HSCB Iron-sulfur cluster co-chaperone protein HscB in Bos taurus [A6QLM8]

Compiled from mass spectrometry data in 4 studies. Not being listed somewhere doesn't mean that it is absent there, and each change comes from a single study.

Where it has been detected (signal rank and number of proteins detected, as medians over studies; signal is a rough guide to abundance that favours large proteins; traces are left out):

- sperm [rank 650 of 2000 (2 studies, 570 to 720)]
- kidney [rank 2400 of 5200 (1 study)]
- arcuate nucleus [rank 2900 of 4300 (1 study)]